**Tetratricopeptide repeat protein 9A (TTC9) in Sus scrofa**

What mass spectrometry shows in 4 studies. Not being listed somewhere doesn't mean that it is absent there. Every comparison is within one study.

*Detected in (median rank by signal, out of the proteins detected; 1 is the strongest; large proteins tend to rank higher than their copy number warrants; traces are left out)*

• anterior pituitary cells  #2200 of 6400 (1 study)
• cerebral cortex  #2500 of 4600 (1 study)
• longissimus dorsi muscle  #2700 of 5100 (1 study)
• caudate nucleus  #3300 of 5100 (1 study)

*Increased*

• 6 months vs 0 months old, small-body Lijiang pigs — longissimus dorsi muscle of small-body Lijiang pigs — 1.7x (n=3)
• Duchenne muscular dystrophy model (DMD exon 52 deletion) vs wild type — skeletal muscle (tibialis cranialis) of 3.5-month-old pigs — 3.5x (n=3)